# Zinc finger protein 121 (ZNF121), Homo sapiens

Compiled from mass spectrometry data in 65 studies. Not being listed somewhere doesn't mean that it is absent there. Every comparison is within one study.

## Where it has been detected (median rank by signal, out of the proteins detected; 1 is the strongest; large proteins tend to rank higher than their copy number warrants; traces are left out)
- Merkel cell carcinoma xenograft tumor (Homo sapiens with Mus musculus): no. 3400 of 11000 (1 study)
- A2780 cells: no. 3200 of 7300 (1 study)
- DKFZ-BT66 cells: no. 3000 of 5700 (1 study)
- DKFZ-BT40 cells: no. 3000 of 5600 (1 study)
- cancer cell lines: no. 3600 of 7300 (1 study)
- Ramos cells: no. 3500 of 6800 (1 study)
- NT2-D1 cells: no. 3100 of 4800 (1 study)
- D283 Med cells: no. 4700 of 9600 (1 study)
- iPSC-derived cardiomyocytes: no. 5200 of 11000 (1 study)
- induced pluripotent stem cells: no. 4700 of 7900 (11 studies, middle half 3400 to 4800)
- BT-20 cells: no. 4800 of 8100 (1 study)
- RKO cells: no. 4200 of 6300 (2 studies, 3600 to 4900)
- embryonic stem cells: no. 5100 of 9000 (1 study)
- OV231 cells: no. 4600 of 7200 (1 study)
- iPSC-derived cardiac cells: no. 4600 of 6800 (1 study)
- HCT116 cells: no. 5300 of 8800 (2 studies, 4700 to 5900)
- HEK293T cells: no. 5100 of 8200 (2 studies, 4600 to 5600)
- A549 cells (Homo sapiens with Influenza A virus): no. 5300 of 8600 (1 study)
- HEK293 cells: no. 5600 of 9000 (5 studies, 3200 to 7000)
- SW480 cells: no. 5700 of 8500 (1 study)
- embryoid bodies: no. 6100 of 9500 (1 study)
- SNU-C5 cells (Homo sapiens with Escherichia coli): no. 5900 of 9100 (1 study)
- foreskin fibroblasts: no. 5900 of 9000 (1 study)
- 1321N1 cells: no. 6700 of 11000 (1 study)
- LS180 cells: no. 6900 of 11000 (1 study)

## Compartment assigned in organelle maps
- nucleus: NCI-H1975 cells, NCI-H2009 cells, NCI-H727 cells, HEK293 cells, iNeurons
- high-density nucleosol, including ribosome: HCC827 cells, NCI-H322 cells, U251 cells

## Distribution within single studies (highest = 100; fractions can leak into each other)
- HCC1569 cells 100, HCC1187 cells 92, SK-BR-3 cells 64, BT-549 cells 62, down to MCF7 cells 44

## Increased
- 22Rv1 prostate cancer cells vs benign RWPE-1 cells, both in MEM, in human 22Rv1 prostate cancer cells vs human RWPE-1 benign prostate epithelial cells: 1.9-fold (n=3)
- elesclomol with CuCl2 vs vehicle (DMSO), in human HT-1080 fibrosarcoma cells: 1.4-fold (n=3)
- 8 uM Bortezomib (4 h) vs untreated, senescent cells, in human IMR90 lung fibroblasts: 1.7-fold (n=4)
- iPSC 201B7 vs parental dermal fibroblasts, in human induced pluripotent stem cells 201B7 vs human dermal fibroblasts HDF1388 in culture: quantified only in iPSC (n=3)
- day 4 of differentiation vs day 0 iPSCs, in human Ff-I01 iPSCs differentiated into hepatocyte-like cells in 2D culture: 1.6-fold (n=2)
- LNCaP prostate cancer cells vs benign RWPE-1 cells, both in MEM, in human LNCaP prostate cancer cells vs human RWPE-1 benign prostate epithelial cells: 1.9-fold (n=3)
- hydroxychloroquine vs water control, in human MIA PaCa-2 pancreatic cancer cells: quantified only in HCQ (n=3)

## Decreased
- PeS-9 (4 µM, 48 h) vs DMSO vehicle, in human 22Rv1 prostate cancer cells: 2.3-fold (n=3)
- gefitinib (48 h) vs untreated, both with control siRNA, in human A431 epidermoid carcinoma cells: 1.6-fold (n=3)
- CD44 siRNA knockdown vs control, in human BT-20 breast cancer cells: 1.3-fold (n=3)
- day 43 vs day 0 of differentiation, in human cerebral organoids derived from stem cells: 1.8-fold (n=4)
- day 70 vs day 0 of differentiation, in human cerebral organoids derived from stem cells: 1.9-fold (n=4)
- day 120 vs day 0 of differentiation, in human cerebral organoids derived from stem cells: 1.9-fold (n=4)
- cortical organoids (IDMA medium) vs undifferentiated iPSCs, in 10-week cortical organoids differentiated from human induced pluripotent stem cells vs human induced pluripotent stem cells (UCLiOO017-A-1 line): quantified only in iPSC (n=3)
- embryoid body differentiation vs undifferentiated stem cells, in embryoid bodies differentiated from human HS980 embryonic stem cells vs human HS980 embryonic stem cells: 1.8-fold (n=3)
- chronic heat stress 39 °C for 4 days vs 37 °C, wild type, in human HEK293T cells: 1.6-fold (n=3)
- chronic heat stress 39 °C for 4 days vs 37 °C, Hsp90α knockout, in human HEK293T cells: 1.5-fold (n=3)
- 14 days on 3D PDMS scaffolds vs day 0, in CD34-positive hematopoietic stem cells from mobilized peripheral blood of healthy donors, expanded in vitro: 1.8-fold (n=4)
- hydrogen peroxide (2 h, lysed 24 h later) vs untreated, in proliferative early-passage human IMR90 lung fibroblasts: 1.9-fold (n=3)
- induced hepatocytes vs iPSCs, both control, in induced hepatocytes differentiated from human iPSCs in culture vs human induced pluripotent stem cells: 4-fold (n=5)
- day 1 vs day 0 of neuronal differentiation, in H9 human embryonic stem cells differentiating into induced neurons by NGN2 induction: 2-fold (n=2)
- day 2 vs day 0 of neuronal differentiation, in H9 human embryonic stem cells differentiating into induced neurons by NGN2 induction: 3.7-fold (n=2)
- day 4 vs day 0 of neuronal differentiation, in H9 human embryonic stem cells differentiating into induced neurons by NGN2 induction: 3.4-fold (n=2)
- day 6 vs day 0 of neuronal differentiation, in H9 human embryonic stem cells differentiating into induced neurons by NGN2 induction: 3.7-fold (n=2); this study has 3 more such comparisons
- iPSC-derived endothelial cells (day 21) vs undifferentiated iPSCs, in human iPSC-derived endothelial cells vs human induced pluripotent stem cells: quantified only in iPSC (n=3)
- day 17 of differentiation vs day 0, in human induced pluripotent stem cells differentiated into keratinocytes in culture: 2.5-fold (n=5)
- day 3 of neuronal differentiation vs undifferentiated iPSCs, in human KOLF2.1J iPSCs differentiated into neurons in culture: 1.9-fold (n=5)
- day 7 of neuronal differentiation vs undifferentiated iPSCs, in human KOLF2.1J iPSCs differentiated into neurons in culture: 4.5-fold (n=5)
- day 10 of neuronal differentiation vs undifferentiated iPSCs, in human KOLF2.1J iPSCs differentiated into neurons in culture: 6.5-fold (n=5)
- day 14 of neuronal differentiation vs undifferentiated iPSCs, in human KOLF2.1J iPSCs differentiated into neurons in culture: 10-fold (n=5); this study has 2 more such comparisons
- day 13 of differentiation vs day 0 iPSCs, in human Ff-I01 iPSCs differentiated into hepatocyte-like cells in 2D culture: 3.1-fold (n=3)
- day 17 of differentiation vs day 0 iPSCs, in human Ff-I01 iPSCs differentiated into hepatocyte-like cells in 2D culture: 8.1-fold (n=2)
- day 21 of differentiation vs day 0 iPSCs, in human Ff-I01 iPSCs differentiated into hepatocyte-like cells in 2D culture: 8.4-fold (n=3)
- ATP6V1E1 knockdown vs non-targeting control, in lysosomes isolated by Lyso-IP from human K562 CRISPRi cells (total lysosomal extract): 2.4-fold (n=3)
- PRLX-93936 (500 nM, 10 h) vs DMSO, in human PANC-1 pancreatic cancer cells: 2.8-fold (n=3)
- 5 uM brequinar (24 h) vs DMSO, in human PaTu-8902 pancreatic cancer cells: 1.5-fold (n=3)
- differentiation for 10 days vs undifferentiated, wild type, in human SH-SY5Y neuroblastoma cells: 1.7-fold (n=3)
- 2% DMSO vs N2B27 medium without DMSO, in human naive pluripotent stem cells differentiated in 2D culture toward trophectoderm: 1.9-fold
- temozolomide for 6 days vs untreated, in human U251 glioblastoma cells under continuous temozolomide treatment: 1.7-fold (n=5)

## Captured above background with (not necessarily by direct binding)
- EZH2 pull-down vs IgG control, in anti-EZH2 pull-downs from human DIPG007 diffuse midline glioma cells vs anti-IgG control pull-downs from human DIPG007 diffuse midline glioma cells: 3.9-fold (n=3)
- anti-FLAG (FLAG-TCF7L1) pull-down vs IgG control, in chromatin immunoprecipitates from doxycycline-induced human H9-TCF7L1 embryonic stem cells: 12-fold (n=3)
- His6-Max pull-down vs His6-GFP control pull-down, in His6-tagged bait pull-downs on m-IMAC columns from human MCF-7 cell lysate: 4.4-fold (n=3, technical repeats)
- C/EBPα p42-BirA vs BirA alone, in neutravidin pull-downs of biotinylated proteins from human NB4 cells expressing BirA ligase: 3.5-fold (n=8)
- C/EBPα p30-BirA vs BirA alone, in neutravidin pull-downs of biotinylated proteins from human NB4 cells expressing BirA ligase: 2.7-fold (n=4)
- TurboID-TRIM52 pull-down vs TurboID-EGFP pull-down, both untreated, in streptavidin pull-downs of biotinylated proteins from human RKO cells expressing TurboID-TRIM52 vs streptavidin pull-downs of biotinylated proteins from human RKO cells expressing TurboID-EGFP: quantified only in TRIM52 untreated (n=3)
- TurboID-TRIM52 pull-down vs TurboID-EGFP pull-down, both with epoxomicin, in streptavidin pull-downs of biotinylated proteins from human RKO cells expressing TurboID-TRIM52 vs streptavidin pull-downs of biotinylated proteins from human RKO cells expressing TurboID-EGFP: 3-fold (n=3)

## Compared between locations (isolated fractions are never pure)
- nucleus vs cytosol, resting cells, in Homo sapiens CD4+ T cells: 2.9-fold higher (n=3)
- nuclear fraction vs cytoplasmic fraction, in Homo sapiens HEK293F cells: quantified only in nucleus input (n=4)